LOC100192102 (GDP-mannose 35-epimerase), Zea mays

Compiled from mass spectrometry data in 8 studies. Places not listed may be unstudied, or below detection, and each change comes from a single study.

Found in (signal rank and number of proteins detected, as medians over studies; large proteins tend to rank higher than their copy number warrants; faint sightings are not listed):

• root (Zea mays with Herbaspirillum seropedicae)	no. 270 of 1000 (1 study)
• leaf	no. 340 of 1500 (3 studies, 270 to 430)
• root	no. 360 of 1000 (4 studies, 260 to 480)

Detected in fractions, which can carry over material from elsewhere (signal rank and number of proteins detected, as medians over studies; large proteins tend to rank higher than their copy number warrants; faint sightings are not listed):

• leaf, depleted of abundant proteins	no. 190 of 2100 (1 study)
• root apoplast, apoplastic fluid	no. 220 of 1200 (1 study)